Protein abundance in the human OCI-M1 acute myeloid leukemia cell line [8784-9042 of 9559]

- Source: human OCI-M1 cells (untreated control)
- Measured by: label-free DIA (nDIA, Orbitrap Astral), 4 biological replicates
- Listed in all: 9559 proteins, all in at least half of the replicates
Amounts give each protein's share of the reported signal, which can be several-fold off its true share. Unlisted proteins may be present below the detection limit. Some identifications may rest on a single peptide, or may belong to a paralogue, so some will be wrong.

8784. ZNF616 (Zinc finger protein 616) — 2 ppm
8785. TET1 (Methylcytosine dioxygenase TET1) — 2 ppm
8786. TENT4A (Terminal nucleotidyltransferase 4A) — 2 ppm
8787. FGD1 (FYVE, RhoGEF and PH domain-containing protein 1) — 2 ppm
8788. USP2 (Ubiquitin carboxyl-terminal hydrolase 2) — 2 ppm, detected in 3 of 4
8789. PACRGL (PACRG-like protein) — 2 ppm
8790. SLC66A2 (Solute carrier family 66 member 2) — 2 ppm
8791. SLC41A3 (Solute carrier family 41 member 3) — 2 ppm
8792. TTC21A (Tetratricopeptide repeat protein 21A) — 2 ppm
8793. THAP9 (DNA transposase THAP9) — 2 ppm
8794. ZNF44 (Zinc finger protein 44) — 2 ppm
8795. LPIN3 (Phosphatidate phosphatase LPIN3) — 2 ppm
8796. CCDC102A (Coiled-coil domain-containing protein 102A) — 2 ppm
8797. RELN (Reelin) — 2 ppm
8798. NAT8L (N-acetylaspartate synthetase) — 2 ppm
8799. SPTBN4 (Spectrin beta chain, non-erythrocytic 4) — 2 ppm, detected in 3 of 4
8800. SREBF1 (Sterol regulatory element-binding protein 1) — 2 ppm
8801. CYB5D2 (Neuferricin) — 2 ppm
8802. FBXL14 (F-box/LRR-repeat protein 14) — 2 ppm
8803. TPGS1 (Tubulin polyglutamylase complex subunit 1) — 2 ppm
8804. DUSP14 (Dual specificity protein phosphatase 14) — 2 ppm
8805. CLSTN3 (Calsyntenin-3) — 2 ppm
8806. SGPP1 (Sphingosine-1-phosphate phosphatase 1) — 2 ppm
8807. AXIN1 (Axin-1) — 2 ppm
8808. DHX58 (ATP-dependent RNA helicase DHX58) — 2 ppm
8809. NBDY (Negative regulator of P-body association) — 2 ppm
8810. FOXM1 (Forkhead box protein M1) — 2 ppm
8811. ZNF331 (Zinc finger protein 331) — 2 ppm
8812. KICS2 (KICSTOR subunit 2) — 2 ppm
8813. ZNF335 (Zinc finger protein 335) — 2 ppm
8814. ZNF69 (Zinc finger protein 69) — 2 ppm
8815. RWDD3 (RWD domain-containing protein 3) — 2 ppm
8816. KIAA0753 (Protein moonraker) — 2 ppm
8817. ZFP1 (Zinc finger protein 1 homolog) — 2 ppm
8818. LTBR (Tumor necrosis factor receptor superfamily member 3) — 2 ppm
8819. CCR9 (C-C chemokine receptor type 9) — 2 ppm
8820. MYO18B (Unconventional myosin-XVIIIb) — 2 ppm
8821. LAMC3 (Laminin subunit gamma-3) — 2 ppm
8822. ST6GAL1 (Beta-galactoside alpha-2,6-sialyltransferase 1) — 2 ppm
8823. ZNF395 (Zinc finger protein 395) — 2 ppm
8824. AJUBA (LIM domain-containing protein ajuba) — 2 ppm
8825. PPP1R15B (Protein phosphatase 1 regulatory subunit 15B) — 2 ppm
8826. TP53INP1 (Tumor protein p53-inducible nuclear protein 1) — 2 ppm
8827. C1orf159 (Uncharacterized protein C1orf159) — 2 ppm
8828. COL1A2 (Collagen alpha-2(I) chain) — 2 ppm
8829. CCDC71 (Coiled-coil domain-containing protein 71) — 1.9 ppm
8830. PEX26 (Peroxisome assembly protein 26) — 1.9 ppm
8831. DNAJC28 (DnaJ homolog subfamily C member 28) — 1.9 ppm
8832. MLLT3 (Protein AF-9) — 1.9 ppm
8833. TET2 (Methylcytosine dioxygenase TET2) — 1.9 ppm
8834. KLHL20 (Kelch-like protein 20) — 1.9 ppm
8835. SMIM10 (Small integral membrane protein 10) — 1.9 ppm
8836. DGCR6 (Protein DGCR6) — 1.9 ppm
8837. LRP12 (Low-density lipoprotein receptor-related protein 12) — 1.9 ppm
8838. SKIL (Ski-like protein) — 1.9 ppm
8839. ROGDI (Protein rogdi homolog) — 1.9 ppm
8840. TCEAL8 (Transcription elongation factor A protein-like 8) — 1.9 ppm
8841. SLC25A26 (Mitochondrial S-adenosylmethionine carrier protein) — 1.9 ppm
8842. EFCAB2 (Dynein regulatory complex protein 8) — 1.9 ppm
8843. TMCC1 (Transmembrane and coiled-coil domains protein 1) — 1.9 ppm
8844. MFSD3 (Major facilitator superfamily domain-containing protein 3) — 1.9 ppm
8845. ZNF584 (Zinc finger protein 584) — 1.9 ppm
8846. HMGN3 (High mobility group nucleosome-binding domain-containing protein 3) — 1.9 ppm
8847. OTX1 (Homeobox protein OTX1) — 1.9 ppm
8848. MSANTD4 (Myb/SANT-like DNA-binding domain-containing protein 4) — 1.9 ppm
8849. TRIM23 (E3 ubiquitin-protein ligase TRIM23) — 1.9 ppm
8850. RBM48 (RNA-binding protein 48) — 1.9 ppm
8851. ZNF264 (Zinc finger protein 264) — 1.9 ppm
8852. ACE (Angiotensin-converting enzyme) — 1.9 ppm
8853. COQ2 (4-hydroxybenzoate polyprenyltransferase, mitochondrial) — 1.9 ppm
8854. ZNF718 (Zinc finger protein 718) — 1.9 ppm
8855. ZNF581 (Zinc finger protein 581) — 1.9 ppm
8856. SPATA2L (Spermatogenesis-associated protein 2-like protein) — 1.9 ppm
8857. FAM185A (Protein FAM185A) — 1.9 ppm
8858. ZNF529 (Zinc finger protein 529) — 1.9 ppm
8859. C8orf88 (Uncharacterized protein C8orf88) — 1.9 ppm
8860. C4B (Complement C4-B) — 1.9 ppm
8861. TM6SF1 (Transmembrane 6 superfamily member 1) — 1.9 ppm
8862. FOXN3 (Forkhead box protein N3) — 1.9 ppm
8863. ZC3H12D (Probable ribonuclease ZC3H12D) — 1.9 ppm, detected in 2 of 4
8864. LRFN1 (Leucine-rich repeat and fibronectin type III domain-containing protein 1) — 1.9 ppm
8865. ZNF677 (Zinc finger protein 677) — 1.9 ppm
8866. CCDC14 (Coiled-coil domain-containing protein 14) — 1.9 ppm
8867. WSB2 (WD repeat and SOCS box-containing protein 2) — 1.9 ppm
8868. MLLT10 (Protein AF-10) — 1.9 ppm
8869. PPP2R5B (Serine/threonine-protein phosphatase 2A 56 kDa regulatory subunit beta isoform) — 1.9 ppm
8870. ZFP3 (Zinc finger protein 3 homolog) — 1.9 ppm
8871. FGFR1 (Fibroblast growth factor receptor 1) — 1.9 ppm
8872. EPOR (Erythropoietin receptor) — 1.9 ppm
8873. RTL8B (Retrotransposon Gag-like protein 8B) — 1.9 ppm
8874. RASSF7 (Ras association domain-containing protein 7) — 1.9 ppm
8875. SETD6 (N-lysine methyltransferase SETD6) — 1.9 ppm
8876. NDFIP2 (NEDD4 family-interacting protein 2) — 1.9 ppm
8877. WASF3 (Actin-binding protein WASF3) — 1.9 ppm
8878. IGLL1 (Immunoglobulin lambda-like polypeptide 1) — 1.8 ppm
8879. ZNF320 (Zinc finger protein 320) — 1.8 ppm
8880. ADAP1 (Arf-GAP with dual PH domain-containing protein 1) — 1.8 ppm
8881. GPANK1 (G patch domain and ankyrin repeat-containing protein 1) — 1.8 ppm
8882. MTF1 (Metal regulatory transcription factor 1) — 1.8 ppm
8883. TBKBP1 (TANK-binding kinase 1-binding protein 1) — 1.8 ppm
8884. MARK4 (MAP/microtubule affinity-regulating kinase 4) — 1.8 ppm
8885. MSI1 (RNA-binding protein Musashi homolog 1) — 1.8 ppm
8886. ATP8A2 (Phospholipid-transporting ATPase IB) — 1.8 ppm, detected in 3 of 4
8887. MTURN (Maturin) — 1.8 ppm
8888. APPBP2 (Amyloid protein-binding protein 2) — 1.8 ppm
8889. KMT5C (Histone-lysine N-methyltransferase KMT5C) — 1.8 ppm
8890. C3orf86 (Uncharacterized protein C3orf86) — 1.8 ppm
8891. MR1 (Major histocompatibility complex class I-related protein 1) — 1.8 ppm
8892. FGGY (FGGY carbohydrate kinase domain-containing protein) — 1.8 ppm
8893. PRICKLE1 (Prickle-like protein 1) — 1.8 ppm
8894. KIZ (Centrosomal protein kizuna) — 1.8 ppm
8895. MINDY2 (Ubiquitin carboxyl-terminal hydrolase MINDY-2) — 1.8 ppm
8896. GMCL1 (Germ cell-less protein-like 1) — 1.8 ppm
8897. FAAP20 (Fanconi anemia core complex-associated protein 20) — 1.8 ppm
8898. MPZL2 (Myelin protein zero-like protein 2) — 1.8 ppm, detected in 3 of 4
8899. RBL2 (Retinoblastoma-like protein 2) — 1.8 ppm
8900. BANK1 (B-cell scaffold protein with ankyrin repeats) — 1.8 ppm
8901. USP30 (Ubiquitin carboxyl-terminal hydrolase 30) — 1.8 ppm
8902. MXD1 (Max dimerization protein 1) — 1.8 ppm
8903. PCDH9 (Protocadherin-9) — 1.8 ppm
8904. RNF8 (E3 ubiquitin-protein ligase RNF8) — 1.8 ppm
8905. HYAL3 (Hyaluronidase-3) — 1.8 ppm
8906. ZGRF1 (5'-3' DNA helicase ZGRF1) — 1.8 ppm
8907. PRG3 (Proteoglycan 3) — 1.8 ppm
8908. LRFN4 (Leucine-rich repeat and fibronectin type-III domain-containing protein 4) — 1.8 ppm
8909. MAP7 (Ensconsin) — 1.8 ppm
8910. ADAT1 (tRNA-specific adenosine deaminase 1) — 1.8 ppm
8911. PAG1 (Phosphoprotein associated with glycosphingolipid-enriched microdomains 1) — 1.8 ppm
8912. ZNF485 (Zinc finger protein 485) — 1.8 ppm
8913. TMEM53 (Transmembrane protein 53) — 1.8 ppm
8914. FBXO10 (F-box only protein 10) — 1.8 ppm, detected in 3 of 4
8915. GINM1 (Glycoprotein integral membrane protein 1) — 1.8 ppm
8916. CEP162 (Centrosomal protein of 162 kDa) — 1.8 ppm
8917. MFSD14B (Hippocampus abundant transcript-like protein 1) — 1.8 ppm
8918. PLXNA3 (Plexin-A3) — 1.8 ppm
8919. TNFSF13B (Tumor necrosis factor ligand superfamily member 13B) — 1.8 ppm
8920. FAM234B (Protein FAM234B) — 1.8 ppm
8921. SPATA2 (Spermatogenesis-associated protein 2) — 1.8 ppm
8922. PALM3 (Paralemmin-3) — 1.8 ppm
8923. ZNF219 (Zinc finger protein 219) — 1.8 ppm
8924. IGLL5 (Immunoglobulin lambda-like polypeptide 5) — 1.8 ppm, detected in 2 of 4
8925. AKIRIN1 (Akirin-1) — 1.8 ppm
8926. VGF (Neurosecretory protein VGF) — 1.8 ppm
8927. CERK (Ceramide kinase) — 1.7 ppm
8928. PDGFC (Platelet-derived growth factor C) — 1.7 ppm, detected in 3 of 4
8929. PIGM (GPI alpha-1,4-mannosyltransferase I, catalytic subunit) — 1.7 ppm
8930. FAM200C (Protein FAM200C) — 1.7 ppm
8931. PLA2G7 (Platelet-activating factor acetylhydrolase) — 1.7 ppm
8932. ATG16L2 (Protein Atg16l2) — 1.7 ppm
8933. UBXN2A (UBX domain-containing protein 2A) — 1.7 ppm
8934. ATP8B2 (Phospholipid-transporting ATPase ID) — 1.7 ppm
8935. ENOX2 (Ecto-NOX disulfide-thiol exchanger 2) — 1.7 ppm
8936. GPC4 (Glypican-4) — 1.7 ppm
8937. PIK3R3 (Phosphatidylinositol 3-kinase regulatory subunit gamma) — 1.7 ppm
8938. TECPR2 (Tectonin beta-propeller repeat-containing protein 2) — 1.7 ppm
8939. TTC31 (Tetratricopeptide repeat protein 31) — 1.7 ppm
8940. RHOH (Rho-related GTP-binding protein RhoH) — 1.7 ppm
8941. ZNF460 (Zinc finger protein 460) — 1.7 ppm
8942. MEGF8 (Multiple epidermal growth factor-like domains protein 8) — 1.7 ppm
8943. ZNF639 (Zinc finger protein 639) — 1.7 ppm
8944. PIGH (Phosphatidylinositol N-acetylglucosaminyltransferase subunit H) — 1.7 ppm
8945. FBXL3 (F-box/LRR-repeat protein 3) — 1.7 ppm
8946. MAPK6 (Mitogen-activated protein kinase 6) — 1.7 ppm
8947. MCOLN1 (Mucolipin-1) — 1.7 ppm, detected in 3 of 4
8948. ZNF692 (Zinc finger protein 692) — 1.7 ppm
8949. ZNF174 (Zinc finger protein 174) — 1.7 ppm
8950. ZRANB1 (Ubiquitin thioesterase ZRANB1) — 1.7 ppm
8951. TNFAIP3 (Tumor necrosis factor alpha-induced protein 3) — 1.7 ppm
8952. PLAGL2 (Zinc finger protein PLAGL2) — 1.7 ppm
8953. TRAIP (E3 ubiquitin-protein ligase TRAIP) — 1.7 ppm
8954. A4GALT (Lactosylceramide 4-alpha-galactosyltransferase) — 1.7 ppm
8955. GPRASP2 (G-protein coupled receptor-associated sorting protein 2) — 1.7 ppm
8956. NFKBIL1 (NF-kappa-B inhibitor-like protein 1) — 1.7 ppm
8957. PDK2 ([Pyruvate dehydrogenase (acetyl-transferring)] kinase isozyme 2, mitochondrial) — 1.7 ppm
8958. PAH (Phenylalanine-4-hydroxylase) — 1.7 ppm, detected in 3 of 4
8959. ENTPD4 (Ectonucleoside triphosphate diphosphohydrolase 4) — 1.7 ppm
8960. DGCR2 (Integral membrane protein DGCR2/IDD) — 1.7 ppm
8961. KLHL15 (Kelch-like protein 15) — 1.7 ppm
8962. RFFL (E3 ubiquitin-protein ligase rififylin) — 1.7 ppm
8963. ERVMER34-1 (Endogenous retroviral envelope protein HEMO) — 1.7 ppm
8964. CD300A (CMRF35-like molecule 8) — 1.7 ppm
8965. RARA (Retinoic acid receptor alpha) — 1.7 ppm
8966. ZNF85 (Zinc finger protein 85) — 1.7 ppm
8967. ZNHIT1 (Zinc finger HIT domain-containing protein 1) — 1.7 ppm
8968. ZDHHC12 (Palmitoyltransferase ZDHHC12) — 1.7 ppm
8969. FBXW5 (F-box/WD repeat-containing protein 5) — 1.7 ppm
8970. SMIM13 (Small integral membrane protein 13) — 1.7 ppm
8971. GK5 (Glycerol kinase 5) — 1.7 ppm
8972. MGAT5B (Alpha-1,6-mannosylglycoprotein 6-beta-N-acetylglucosaminyltransferase B) — 1.7 ppm, detected in 2 of 4
8973. CDPF1 (Cysteine-rich DPF motif domain-containing protein 1) — 1.7 ppm
8974. ZNF618 (Zinc finger protein 618) — 1.7 ppm
8975. ZNF224 (Zinc finger protein 224) — 1.7 ppm
8976. DOCK10 (Dedicator of cytokinesis protein 10) — 1.7 ppm
8977. FGF2 (Fibroblast growth factor 2) — 1.7 ppm
8978. HAPLN3 (Hyaluronan and proteoglycan link protein 3) — 1.6 ppm
8979. TRMT44 (Probable tRNA (uracil-O(2)-)-methyltransferase) — 1.6 ppm
8980. ZNF711 (Zinc finger protein 711) — 1.6 ppm
8981. NR1D1 (Nuclear receptor subfamily 1 group D member 1) — 1.6 ppm
8982. RWDD2A (RWD domain-containing protein 2A) — 1.6 ppm
8983. ADAMTS14 (A disintegrin and metalloproteinase with thrombospondin motifs 14) — 1.6 ppm
8984. PLA2G6 (85/88 kDa calcium-independent phospholipase A2) — 1.6 ppm
8985. ACVR2A (Activin receptor type-2A) — 1.6 ppm, detected in 3 of 4
8986. C22orf39 (Synaptic plasticity regulator PANTS) — 1.6 ppm
8987. XRCC2 (DNA repair protein XRCC2) — 1.6 ppm
8988. ZBTB12 (Zinc finger and BTB domain-containing protein 12) — 1.6 ppm
8989. SLC23A2 (Solute carrier family 23 member 2) — 1.6 ppm
8990. KLHL21 (Kelch-like protein 21) — 1.6 ppm
8991. TMEM161B (Transmembrane protein 161B) — 1.6 ppm
8992. TRIM68 (E3 ubiquitin-protein ligase TRIM68) — 1.6 ppm
8993. ZNF888 (Zinc finger protein 888) — 1.6 ppm
8994. LSM10 (U7 snRNA-associated Sm-like protein LSm10) — 1.6 ppm
8995. WHAMM (WASP homolog-associated protein with actin, membranes and microtubules) — 1.6 ppm
8996. PGBD2 (PiggyBac transposable element-derived protein 2) — 1.6 ppm
8997. RADX (RPA-related protein RADX) — 1.6 ppm
8998. ZNF226 (Zinc finger protein 226) — 1.6 ppm
8999. FOXO3B (Forkhead box protein O3B) — 1.6 ppm
9000. SRRD (SRR1-like protein) — 1.6 ppm
9001. ZNF462 (Zinc finger protein 462) — 1.6 ppm
9002. FAM216A (Protein FAM216A) — 1.6 ppm
9003. SMAD6 (Mothers against decapentaplegic homolog 6) — 1.6 ppm
9004. ZNF628 (Zinc finger protein 628) — 1.6 ppm
9005. ZNF180 (Zinc finger protein 180) — 1.6 ppm
9006. C3orf33 (Protein C3orf33) — 1.6 ppm
9007. DRAM2 (DNA damage-regulated autophagy modulator protein 2) — 1.6 ppm
9008. CASS4 (Cas scaffolding protein family member 4) — 1.6 ppm
9009. RNF4 (E3 ubiquitin-protein ligase RNF4) — 1.6 ppm
9010. GUCY1A1 (Guanylate cyclase soluble subunit alpha-1) — 1.6 ppm
9011. MDK (Midkine) — 1.6 ppm
9012. TEPSIN (AP-4 complex accessory subunit Tepsin) — 1.6 ppm
9013. CHSY3 (Chondroitin sulfate synthase 3) — 1.6 ppm
9014. ZNF34 (Zinc finger protein 34) — 1.6 ppm
9015. TSC22D3 (TSC22 domain family protein 3) — 1.6 ppm
9016. BICRAL (BRD4-interacting chromatin-remodeling complex-associated protein-like) — 1.6 ppm
9017. ANKRD13C (Ankyrin repeat domain-containing protein 13C) — 1.6 ppm
9018. ZNF518B (Zinc finger protein 518B) — 1.6 ppm
9019. SLITRK6 (SLIT and NTRK-like protein 6) — 1.6 ppm
9020. LEF1 (Lymphoid enhancer-binding factor 1) — 1.6 ppm
9021. BOD1 (Biorientation of chromosomes in cell division protein 1) — 1.6 ppm
9022. LMO4 (LIM domain transcription factor LMO4) — 1.6 ppm
9023. FOSL1 (Fos-related antigen 1) — 1.6 ppm
9024. ATXN7L2 (Ataxin-7-like protein 2) — 1.6 ppm
9025. CISD3 (CDGSH iron-sulfur domain-containing protein 3, mitochondrial) — 1.6 ppm
9026. ZNF66 (Zinc finger protein 66) — 1.6 ppm
9027. IFFO1 (Non-homologous end joining factor IFFO1) — 1.6 ppm
9028. PARD6A (Partitioning defective 6 homolog alpha) — 1.6 ppm
9029. E4F1 (Transcription factor E4F1) — 1.6 ppm
9030. TIGD7 (Tigger transposable element-derived protein 7) — 1.6 ppm
9031. CCDC92 (Coiled-coil domain-containing protein 92) — 1.6 ppm
9032. TYROBP (TYRO protein tyrosine kinase-binding protein) — 1.6 ppm, detected in 2 of 4
9033. ZNF738 (Zinc finger protein 738) — 1.6 ppm
9034. FANCC (Fanconi anemia group C protein) — 1.6 ppm
9035. PLXNA2 (Plexin-A2) — 1.6 ppm
9036. ZXDB (Zinc finger X-linked protein ZXDB) — 1.6 ppm
9037. RNF26 (E3 ubiquitin-protein ligase RNF26) — 1.6 ppm
9038. SIAH2 (E3 ubiquitin-protein ligase SIAH2) — 1.6 ppm, detected in 3 of 4
9039. ATPSCKMT (ATP synthase subunit C lysine N-methyltransferase) — 1.5 ppm, detected in 3 of 4
9040. GRIN2A (Glutamate receptor ionotropic, NMDA 2A) — 1.5 ppm
9041. HMGXB3 (HMG domain-containing protein 3) — 1.5 ppm
9042. ZNF773 (Zinc finger protein 773) — 1.5 ppm